## PIAS1 E3 SUMO-protein ligase PIAS1, Homo sapiens

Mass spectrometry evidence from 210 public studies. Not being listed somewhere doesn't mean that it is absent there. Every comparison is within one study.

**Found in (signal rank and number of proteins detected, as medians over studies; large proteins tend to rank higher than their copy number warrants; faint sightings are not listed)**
* D283 Med cells	no. 1300 of 9600 (1 study)
* EBC-1 cells	no. 1300 of 7100 (1 study)
* tonsil	no. 1300 of 5000 (1 study)
* OVCAR-8 cells	no. 1500 of 6000 (1 study)
* embryoid bodies	no. 3300 of 9500 (1 study)
* induced pluripotent stem cells	no. 3700 of 8000 (6 studies, 2400 to 5400)
* Flp-In T-REx 293 cells	no. 3700 of 8300 (1 study)
* sperm	no. 3100 of 5600 (2 studies, 1400 to 4800)
* neural stem cells	no. 3900 of 8400 (2 studies, 3800 to 3900)
* hESC-derived organoids	no. 3600 of 7200 (1 study)
* MRC-5 cells	no. 3300 of 5900 (1 study)
* SET-2 cells	no. 3400 of 5900 (1 study)
* 1321N1 cells	no. 4600 of 11000 (1 study)
* ovarian tumor	no. 4200 of 8900 (1 study)
* MM.1S cells	no. 3500 of 6200 (4 studies, 3000 to 4200)
* iPSC-derived cardiomyocytes	no. 4200 of 8600 (2 studies, 2600 to 5700)
* Kasumi-1 cells	no. 3500 of 5900 (1 study)
* CD8+ CAR-T cells	no. 3700 of 6400 (1 study)
* OCI-AML3 cells	no. 3600 of 6000 (1 study)
* Ramos cells	no. 3800 of 6600 (1 study)
* ML-2 cells	no. 3500 of 5800 (1 study)
* MRC-5 cells (Homo sapiens with Simian adenovirus Y25 with Severe acute respiratory syndrome coronavirus 2)	no. 3600 of 5900 (1 study)
* OCI-AML2 cells	no. 3600 of 6100 (1 study)
* NB4 cells	no. 3600 of 6000 (1 study)
* MM6 cells	no. 3600 of 5900 (1 study)
* HMC3 cells	no. 4200 of 8100 (2 studies, 4100 to 4400)
* OCI-Ly1 cells	no. 4200 of 7900 (1 study)
* U-937 cells	no. 3800 of 6500 (2 studies)
* HL-60 cells	no. 3600 of 5700 (3 studies, 3300 to 3600)
* Mono-Mac-6 cells	no. 3700 of 6000 (1 study)
* PLB-985 cells	no. 3600 of 5900 (1 study)
* HepG2 cells	no. 3900 of 6700 (4 studies, 1900 to 4800)
* THP-1 macrophages	no. 4000 of 7100 (1 study)
* CD4+ CAR-T cells	no. 3400 of 5100 (1 study)
* NALM-6 cells	no. 4300 of 8100 (1 study)
* NT2-D1 cells	no. 3400 of 5000 (1 study)
* EOL-1 cells	no. 3700 of 5900 (1 study)
* QBI-293 cells	no. 4000 of 7000 (1 study)
* peripheral blood AML blasts	no. 3600 of 5500 (1 study)
* U2OS cells	no. 4200 of 7600 (5 studies, 1500 to 5600)
* SKM-1 cells	no. 3800 of 6000 (1 study)
* MIA PaCa-2 cells	no. 4200 of 7300 (2 studies, 3300 to 5100)
* iPSC-derived neurons	no. 4500 of 8200 (2 studies, 3800 to 5100)
* KG-1a cells	no. 3800 of 6000 (1 study)
* HAP1 cells	no. 4100 of 7100 (7 studies, 2400 to 5400)
* THP-1 cells	no. 3900 of 6100 (4 studies, 3100 to 4700)
* RS4;11 cells	no. 3800 of 5800 (1 study)
* HFFF-TERT fibroblasts (Homo sapiens with human cytomegalovirus)	no. 4300 of 7300 (1 study)
* HEK293T cells	no. 4400 of 7700 (10 studies, middle half 4000 to 5500)
* MDA-MB-468 cells	no. 5200 of 11000 (1 study)
* AML cells	no. 3800 of 5700 (1 study)
* VCaP cells	no. 4200 of 7100 (1 study)
* KBM-7 cells	no. 4400 of 7500 (1 study)
* peripheral blood leukemia cells	no. 3700 of 5500 (1 study)
* intestinal epithelial cell monolayers	no. 3700 of 5500 (1 study)
* OECM-1 cells	no. 4200 of 6700 (1 study)
* HEL92.1.7 cells	no. 3900 of 5800 (1 study)
* LPS141 cells	no. 4700 of 8200 (1 study)
* Jurkat cells	no. 4500 of 7500 (8 studies, middle half 3800 to 4800)
* SIG-M5 cells	no. 3900 of 5800 (1 study)
* cultured cancer cells	no. 4700 of 8300 (1 study)
* KM12 cells	no. 4300 of 6700 (1 study)
* KG-1 cells	no. 4000 of 6000 (1 study)
* RKO cells	no. 4500 of 7400 (1 study)
* LP-1 cells	no. 4700 of 8100 (1 study)
* HaCaT cells (Homo sapiens with Human alphaherpesvirus 1)	no. 4300 of 6600 (1 study)
* Merkel cell carcinoma xenograft tumor (Homo sapiens with Mus musculus)	no. 5400 of 11000 (1 study)
* fibroblasts (Homo sapiens with Human betaherpesvirus 5)	no. 4400 of 6900 (1 study)
* HEK293 cells	no. 4400 of 7100 (12 studies, middle half 3800 to 5200)
* OCI-AML5 cells	no. 4000 of 5900 (1 study)
* medulloblastoma	no. 4600 of 7700 (2 studies, 4500 to 4800)
* iPSC-derived neuronal cells	no. 4600 of 7600 (1 study)
* medulloblastoma tumor	no. 4800 of 8300 (1 study)
* LM2 cells	no. 4600 of 7400 (1 study)
* K562 cells	no. 4400 of 7000 (7 studies, 2500 to 5300)
* lymphoma cell lines	no. 5100 of 9100 (1 study)
* A549 cells (Homo sapiens with Simian adenovirus Y25 with Severe acute respiratory syndrome coronavirus 2)	no. 4300 of 6400 (1 study)
* A549 cells	no. 4800 of 8100 (5 studies, 3900 to 5100)
* A375 cells	no. 5100 of 9000 (1 study)
* MV4-11 cells	no. 4600 of 7400 (3 studies, 4100 to 5800)
* PANC-1 cells	no. 5000 of 8400 (1 study)
* SW620 cells	no. 4400 of 6500 (1 study)
* HaCaT cells	no. 4700 of 7500 (2 studies, 3800 to 5600)
* COR-L24 cells	no. 5000 of 8500 (1 study)
* OPM-2 cells	no. 4900 of 8100 (1 study)
* A549 cells (Homo sapiens with Influenza A virus)	no. 5100 of 8600 (3 studies, 2900 to 5200)
* T-ALL cells	no. 4800 of 7500 (1 study)
* THP-1 macrophages (Homo sapiens with Vaccinia virus)	no. 4700 of 7200 (1 study)
* embryonic stem cells	no. 5100 of 8100 (4 studies, 3800 to 6100)
* H460 cells	no. 4500 of 6500 (1 study)
* CD34+ hematopoietic stem/progenitor cells	no. 4700 of 7000 (1 study)
* fibroblasts	no. 4700 of 6800 (1 study)
* iPSC-derived neural cells	no. 5200 of 8300 (1 study)
* SUM159PT cells	no. 4900 of 7200 (1 study)
* SK-N-BE(2) cells	no. 5000 of 7600 (1 study)
* JJN-3 cells	no. 5300 of 8400 (1 study)
* SK-MEL-147 cells	no. 5100 of 8000 (1 study)
* LS180 cells	no. 6000 of 11000 (1 study)
* SH-SY5Y cells	no. 5400 of 8400 (4 studies, 4400 to 5900)
* KYSE-270 cells	no. 5300 of 8300 (1 study)
* BE(2)-C cells	no. 5100 of 7400 (1 study)
* SEM cells	no. 5300 of 8100 (1 study)
* prostate cancer cells	no. 5400 of 8400 (2 studies, 4300 to 6400)
* HCT116 cells	no. 5500 of 8700 (5 studies, 4300 to 6300)
* 293T cells (Homo sapiens with Severe acute respiratory syndrome coronavirus 2)	no. 5200 of 7600 (1 study)
* CD4+ T cells	no. 5200 of 7700 (1 study)
* NCI-H929 cells	no. 5500 of 8500 (1 study)
* MCF7 cells	no. 5600 of 8600 (1 study)
* 293T cells	no. 5200 of 7600 (1 study)
* MDA-MB-231 cells	no. 5600 of 8500 (4 studies, 2400 to 6700)
* Huh7 cells (Homo sapiens with Severe acute respiratory syndrome coronavirus 2)	no. 5300 of 7600 (1 study)
* T-REx-293 cells	no. 5700 of 8900 (1 study)
* foreskin fibroblasts	no. 5800 of 8800 (1 study)
* RC-K8 cells	no. 5400 of 7800 (1 study)
* iPSC-derived dopaminergic neurons	no. 5900 of 8800 (1 study)
* HT-1080 cells	no. 5900 of 8900 (1 study)
* mobilized peripheral blood CD34+ cells	no. 5800 of 8300 (1 study)
* trophectoderm-like cells	no. 6000 of 8600 (1 study)
* PC-3 cells	no. 6200 of 9000 (1 study)
* SK-MEL-28 cells	no. 6900 of 11000 (1 study)
* Huh7 cells	no. 6700 of 9800 (3 studies, 5000 to 6800)

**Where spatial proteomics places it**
* nucleus	NCI-H1975 cells, NCI-H2009 cells
* nucleolus	HEK293 cells

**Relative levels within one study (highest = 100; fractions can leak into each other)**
* CAL-51 cells 100, HCC1143 cells 72, SUM149PT cells 71, BT-20 cells 70, down to HCC38 cells 49
* MDA-MB-453 cells 100, HCC1599 cells 54, MDA-MB-468 cells 46, HCC1937 cells 41, down to BT-549 cells 31
* fractions of neural stem cells: nucleus 100, whole 65, cytosol 42

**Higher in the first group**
* SARS-CoV-2 infection (24 h) vs mock, in human Calu-3 cells: 1.5x (n=3)
* heat shock vs control, in crude chromatin fraction of human HEK293 cells: 1.9x (n=3)
* heat shock followed by recovery vs control, in crude chromatin fraction of human HEK293 cells: 1.5x (n=3)
* chronic heat stress 39 °C for 1 day vs 37 °C, wild type, in human HEK293T cells: 1.6x (n=3)
* MG132 (from 2 h after infection) vs no MG132, in vaccinia virus infection at 12 h, in human HFFF-TERT fibroblasts: 2.8x (n=3)
* iPSC 201B7 vs parental dermal fibroblasts, in human induced pluripotent stem cells 201B7 vs human dermal fibroblasts HDF1388 in culture: 2.9x (n=3)
* day 60 vs day 5 of maturation, cTnC D65A mutant, in human iPSC-derived cardiomyocytes: 4x (n=3)
* 10 nM R1881 vs ethanol vehicle, in human LNCaP cells grown in charcoal-stripped serum medium: 3.3x (n=3)
* tamoxifen-resistant (TAMR) vs parental, both serum-starved and unstimulated, in human MCF7 breast cancer cells: 1.8x (n=3)
* hypoxia (1% O2, 24 h) vs normoxia (20% O2, 24 h), in primary proximal tubular epithelial cells cultured from human kidney: 1.3x (n=3)
* 4 days vs 0 min of differentiation, in human pluripotent stem cells differentiating into cerebral organoids: 1.3x (n=4)
* 8 days vs 0 min of differentiation, in human pluripotent stem cells differentiating into cerebral organoids: 1.3x (n=4)
* Semliki Forest virus infection vs mock, in human THP-1 cells: quantified only in SFV infected (n=4)
* 1 nM R1881 for 14 h vs DMSO, in human VCaP prostate cancer cells after 2 days in hormone-deprived medium: 1.5x (n=3)
* 1 nM R1881 for 28 h vs DMSO, in human VCaP prostate cancer cells after 2 days in hormone-deprived medium: 1.6x (n=3)

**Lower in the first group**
* 6 Gy irradiation (48 h) vs untreated, in PBRM1 knockout cells, in human 1BR3-hTERT immortalized fibroblasts: 1.8x (n=2)
* 22Rv1 prostate cancer cells vs benign RWPE-1 cells, both in MEM, in human 22Rv1 prostate cancer cells vs human RWPE-1 benign prostate epithelial cells: quantified only in RWPE-1 MEM (n=3)
* riboflavin-deficient vs 1 µM riboflavin medium, 144 h, in human A375 melanoma cells: 1.8x (n=5)
* influenza A virus infection (18 h) vs mock, in human A549 cells: 1.6x (n=3)
* DZNep vs vehicle, SARS-CoV-2 infected, in human A549-ACE2 cells: quantified only in SARS-CoV-2 vehicle (n=4)
* SARS-CoV-2 infection (24 h) vs uninfected, in human A549-ACE2 cells: 1.5x (n=2)
* differentiated cells vs stem cells, in differentiated epithelial cells of human colon organoids grown in vitro vs stem cells of human colon organoids grown in vitro: 3.1x (n=3)
* cortical organoids (IDMA medium) vs undifferentiated iPSCs, in 10-week cortical organoids differentiated from human induced pluripotent stem cells vs human induced pluripotent stem cells (UCLiOO017-A-1 line): quantified only in iPSC (n=3)
* covalent PIN1 inhibitor CL41 vs DMSO, in cultured human cells: 1.4x (n=2)
* hypoxia (1% O2, 1 week) vs normoxia (21% O2), in human HEK293 wild-type cells: 2x (n=3)
* MARCHF6 knockout vs non-targeting control, in human HEK293T cells: 1.5x (n=3)
* venetoclax-azacitidine resistant subline vs parental, in human HL-60 acute myeloid leukemia cells: 1.7x (n=4)
* narciclasine (24 h) vs DMSO, in human HMC3 microglial cells: 1.7x (n=3)
* Torin2 (24 h) vs DMSO, in human HMC3 microglial cells: 1.7x (n=3)
* PHD2 and GSTP1 double knockout vs control, in human HT29 colorectal cancer cells: 1.8x (n=3)
* 10 mM FAC with copper vs untreated, in human Huh7 hepatoma cells: 1.6x (n=4)
* Zika virus infection vs mock, in empty-vector control cells, in human Huh7.5 hepatoma cells transduced with lentivirus: 3.5x (n=4)
* dengue virus 2 infection vs mock, in empty-vector control cells, in human Huh7.5 hepatoma cells transduced with lentivirus: 2.7x (n=5)
* replicative senescent vs proliferative, in NP-40-insoluble fraction of human IMR90 lung fibroblasts: 1.5x (n=4)
* replicative senescent vs proliferative, both ATP-supplemented, in NP-40-insoluble fraction of human IMR90 lung fibroblasts: 1.6x (n=4)
* Inflachromene (5 days) vs untreated, in proliferative early-passage human IMR90 lung fibroblasts: 2.4x (n=3)
* serum starvation (0.01% FBS, 1 day) vs complete medium, in proliferative early-passage human IMR90 lung fibroblasts: 1.6x (n=3)
* replicative senescence vs proliferative cells, in human IMR90 lung fibroblasts: 1.7x (n=4)
* day 14 of neuronal induction vs undifferentiated iPSCs, in human iPSC-derived cells carrying doxycycline-inducible NGN2, cultured feeder-free: 1.5x (n=3)
* HSV-1 (MOI 0.1, 5 days) vs mock infection, in human iPSC-derived (KOLF2.1J) neurons differentiated for 21 days: 1.7x (n=3)
* day 11 of differentiation vs day 0 iPSCs, in human Ff-I01 iPSCs differentiated into hepatocyte-like cells in 2D culture: 1.4x (n=3)
* day 13 of differentiation vs day 0 iPSCs, in human Ff-I01 iPSCs differentiated into hepatocyte-like cells in 2D culture: 2.5x (n=3)
* day 17 of differentiation vs day 0 iPSCs, in human Ff-I01 iPSCs differentiated into hepatocyte-like cells in 2D culture: 5.9x (n=2)
* day 21 of differentiation vs day 0 iPSCs, in human Ff-I01 iPSCs differentiated into hepatocyte-like cells in 2D culture: 4.3x (n=3)
* LNCaP prostate cancer cells vs benign RWPE-1 cells, both in MEM, in human LNCaP prostate cancer cells vs human RWPE-1 benign prostate epithelial cells: 2.3x (n=3)
* compound T (48 h) vs DMSO, in human LNCaP cells: 1.8x (n=3)
* co-culture with neural progenitor cells vs spheroids alone, in human MCF-7 breast cancer cells FACS-sorted from 3D spheroids: 1.5x (n=4)
* palbociclib (7 days) vs DMSO, in serum-containing medium, in human MDA-MB-231 breast cancer cells: 1.5x (n=2)
* palbociclib (7 days) vs DMSO, serum-free medium for the last 24 h, in human MDA-MB-231 breast cancer cells: 1.5x (n=3)
* day 59 duct-like organoids vs day 13 pancreatic progenitors, in pancreatic cells differentiated in vitro from human embryonic stem cell line HUES8: 1.6x (n=3)
* 5 uM brequinar (24 h) vs DMSO, in human PaTu-8988T pancreatic cancer cells: 1.4x (n=3)
* PC3 prostate cancer cells vs benign RWPE-1 cells, both in MEM, in human PC3 prostate cancer cells vs human RWPE-1 benign prostate epithelial cells: quantified only in RWPE-1 MEM (n=3)
* compound T (48 h) vs DMSO, in human PC3 cells: 2x (n=3)
* retinoic acid (7 days) vs vehicle, in human SH-SY5Y neuroblastoma cells: 1.5x (n=3)
* differentiation for 10 days vs undifferentiated, wild type, in human SH-SY5Y neuroblastoma cells: 2.6x (n=3)
* MPP8 knockout vs non-targeting control, in human SK-N-BE2 neuroblastoma cells expressing Cas9: quantified only in NTC control (n=3)
* MVA infection (12 h) vs mock-infected (12 h), in PMA-differentiated human THP-1 macrophages: 1.4x (n=2)
* PMA-differentiated M0 macrophages vs undifferentiated THP-1 monocytes, in PMA-differentiated human THP-1 macrophages vs human THP-1 cells: 1.9x (n=3)
* Nutlin-3a (24 h) vs DMSO, in RFX7 knock-out cells, in human U2OS osteosarcoma cells: 1.6x (n=10)
* DON vs untreated, in human U937 promonocytic cells: 1.4x (n=3)

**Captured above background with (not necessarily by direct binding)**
* BirA*-GR pull-down vs BirA* alone, both with dexamethasone, in BioID streptavidin pull-downs of BirA*-GR from human Flp-In T-REx 293 cells vs streptavidin pull-downs of BirA* control from human Flp-In T-REx 293 cells: 38x (n=2)
* anti-FLAG (FLAG-TCF7L1) pull-down vs IgG control, in chromatin immunoprecipitates from doxycycline-induced human H9-TCF7L1 embryonic stem cells: quantified only in FLAG-TCF7L1 (n=3)
* SRBD1-HA pull-down vs parental cells without HA tag, in anti-HA pull-downs from formaldehyde-crosslinked human HAP1 cells: quantified only in SRBD1-HA bait (n=4)
* SH-SZT2 pull-down (starved) vs SH-GFP pull-down, in anti-Strep pull-downs from human HEK293 Flp-In T-REx cells inducibly expressing SH-tagged bait: quantified only in SZT2 starved (n=6)
* TwinStrep-AMPK alpha1 pull-down vs vector control pull-down, in Strep affinity pull-downs from human HEK293T cells: quantified only in AMPK alpha1 bait (n=3)
* N-terminal BirA-PAX3-FOXO1 proximity labelling vs BirA alone, in streptavidin pull-downs of biotinylated proteins from human HEK293T cells: quantified only in N-BirA PAX3-FOXO1 (n=4)
* MAFG miniTurbo pull-down (DMSO) vs NLS-miniTurbo control, in streptavidin pull-downs of biotinylated proteins from human HEK293T cells expressing miniTurbo fusions: quantified only in MAFG DMSO (n=2)
* ZNF746 miniTurbo pull-down (DMSO) vs NLS-miniTurbo control, in streptavidin pull-downs of biotinylated proteins from human HEK293T cells expressing miniTurbo fusions: 24x (n=3)
* wild-type SGTA-BioID2 vs Myc-BioID2, in streptavidin pull-downs of biotinylated proteins from SGTA-knockout human HepG2 cells expressing BioID2 fusions: quantified only in SGTA wild-type (n=3)
* MYB ChIP vs IgG ChIP, both dTAG-treated, in ChIP pull-downs of crosslinked chromatin from human Jurkat cells: quantified only in dTAG MYB (n=4)
* C/EBPα p42-BirA vs BirA alone, in neutravidin pull-downs of biotinylated proteins from human NB4 cells expressing BirA ligase: 8.4x (n=8)
* C/EBPα p30-BirA vs BirA alone, in neutravidin pull-downs of biotinylated proteins from human NB4 cells expressing BirA ligase: 6.4x (n=4)
* FOXA1-BioID vs GFP-BioID, in streptavidin pull-downs of BioID fusions from human NCI-H660 cells: quantified only in FOXA1 bait (n=3)
* FOXA2-BioID vs GFP-BioID, in streptavidin pull-downs of BioID fusions from human NCI-H660 cells: quantified only in FOXA2 bait (n=3)
* RNF4-TULIP2 pull-down vs RNF4-TULIP2-ΔGG pull-down, in Ni-NTA pull-downs of RNF4-TULIP2 constructs from human U2OS cells: 430x (n=2)
* TurboID-PML wild type vs TurboID alone, in streptavidin pull-downs from human U2OS cell lines stably expressing TurboID constructs: quantified only in PML WT (n=3)
* TurboID-PML wild type vs TurboID alone, both with arsenic trioxide, in streptavidin pull-downs from human U2OS cell lines stably expressing TurboID constructs: quantified only in PML WT ATO (n=3)
* YFP-PML pull-down vs wild-type control pull-down, both untreated, in anti-GFP nanobody pull-downs from nuclear extracts of human U2OS cells: 15x (n=4)
* YFP-PML pull-down vs wild-type control pull-down, both treated with 1 uM arsenic for 2 h, in anti-GFP nanobody pull-downs from nuclear extracts of human U2OS cells: 45x (n=4)
* myc-BirA*-TLE1 proximity labelling vs myc-BirA* alone, in streptavidin pull-downs from human U2OS cells expressing myc-BirA* constructs: quantified only in TLE1 bait (n=2)
* TRF2 ChIP vs IgG ChIP, in anti-telomere-factor ChIP pull-downs of crosslinked chromatin from human U2OS cells: quantified only in TRF2 ChIP (n=4)
* ZBTB48 ChIP vs IgG ChIP, in anti-telomere-factor ChIP pull-downs of crosslinked chromatin from human U2OS cells: quantified only in ZBTB48 ChIP (n=4)
* TRF2 ChIP vs IgG ChIP, in anti-TRF2 ChIP from crosslinked human U2OS cells vs anti-IgG ChIP from crosslinked human U2OS cells: quantified only in TRF2 ChIP (n=4)
* TurboID-Δ133p53β pull-down vs TurboID alone, in streptavidin pull-downs from human U2OS Flp-In T-REx cells expressing TurboID fusions, induced with tetracycline for 24 h: quantified only in Δ133p53β (n=3)
* SUMO2/3 pull-down vs IgG control pull-down, vehicle-treated, in RIME chromatin pull-downs from human VCaP cells: 47x (n=3)
* AR pull-down vs normal rabbit serum control pull-down, both with DHT for 2 h, in RIME chromatin pull-downs from human VCaP cells: quantified only in AR DMSO DHT (n=3)

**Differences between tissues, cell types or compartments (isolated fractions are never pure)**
* nucleus vs cytosol, resting cells, in Homo sapiens CD4+ T cells: 2.5x higher (n=3)
* nuclear fraction vs cytoplasmic fraction, in Homo sapiens HEK293F cells: quantified only in nucleus input (n=4)
* nucleus vs cytosol, in human neural stem cells: 2x higher (n=4)

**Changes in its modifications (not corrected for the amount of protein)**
* S483 phosphorylation (O75925): cisplatin for 24 h vs untreated, V5 control cells, in human OVCAR5 ovarian cancer cells: 2.4x higher (n=4)
* S483 phosphorylation (O75925): cisplatin for 24 h vs untreated, V5-CT45 cells, in human OVCAR5 ovarian cancer cells: 3.5x higher (n=4)
* S485 phosphorylation (O75925): 10% serum (10 min) vs untreated, in human BT-474 cells: 67x lower (n=4)
* S485 phosphorylation (O75925): 10% serum (10 min) vs untreated, in human cardiac myocytes (HCM) in culture: 3.6x lower (n=4)
* S485 phosphorylation (O75925): Salmonella infection (30 min) vs uninfected, in human HCT116 cells: 1.6x lower (n=3)
* S485 phosphorylation (O75925): tamoxifen-resistant (TAMR) vs parental, both serum-starved and unstimulated, in human MCF7 breast cancer cells: 7.3x higher (n=3)
* S485 phosphorylation (O75925): 10% serum (10 min) vs untreated, in human ML-1 cells: 2.2x lower (n=4)
* S485 phosphorylation (O75925): cisplatin for 24 h vs untreated, V5 control cells, in human OVCAR5 ovarian cancer cells: 1.8x higher (n=4)
* S485 phosphorylation (O75925): cisplatin for 24 h vs untreated, V5-CT45 cells, in human OVCAR5 ovarian cancer cells: 1.7x higher (n=4)
* S503 phosphorylation (O75925): activation for 15 min vs unstimulated, in human Jurkat T cells: 1.6x higher (n=3)
* S503 phosphorylation (O75925): activation for 6 h vs unstimulated, in human Jurkat T cells: 1.7x higher (n=3)
* S503 phosphorylation (O75925): activation for 18 h vs unstimulated, in human Jurkat T cells: 1.6x higher (n=3)
* S503 phosphorylation (O75925): vvDD-IL2 vaccinia virus infection vs mock, in human PANC-1 pancreatic carcinoma cells: 1.4x lower (n=4)
* S503 phosphorylation (O75925): copanlisib plus subasumstat (24 h) vs vehicle control (24 h), in human pancreatic ductal adenocarcinoma cells: 1.9x lower (n=3)
* S503 phosphorylation (O75925): DYRK1B-SFB overexpression (doxycycline, 36 h) vs DYRK1B control line, in human RPE1 epithelial cells: 1.7x lower (n=2)
* S503 phosphorylation (O75925): DYRK1A(WT)-SFB overexpression vs parental, in human RPE-1 retinal pigment epithelial cells: 1.5x lower (n=4)
* S503 phosphorylation (O75925): kinase-dead DYRK1A(K188R)-SFB vs wild-type DYRK1A-SFB overexpression, in human RPE-1 retinal pigment epithelial cells: 1.3x higher (n=4)
* S503 phosphorylation (O75925): 4 days vs 0 min of differentiation, in human pluripotent stem cells differentiating into cerebral organoids: 1.6x higher (n=4)
* S503 phosphorylation (O75925): 8 days vs 0 min of differentiation, in human pluripotent stem cells differentiating into cerebral organoids: 1.6x higher (n=4)